A0A0D3BDN8 – SCP domain-containing protein, Brassica oleracea

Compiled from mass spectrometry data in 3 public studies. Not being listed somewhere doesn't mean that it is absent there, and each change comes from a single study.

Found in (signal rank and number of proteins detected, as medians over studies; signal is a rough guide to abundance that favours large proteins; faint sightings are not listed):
  fermented cabbage (microbial community with Brassica oleracea) — no. 100 of 1000 (1 study)
  leaf — no. 3200 of 5200 (1 study)

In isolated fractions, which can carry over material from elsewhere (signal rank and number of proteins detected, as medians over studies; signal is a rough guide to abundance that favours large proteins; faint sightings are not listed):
  oral secretion, regurgitant (Pieris brassicae with Brassica oleracea) — no. 56 of 480 (1 study)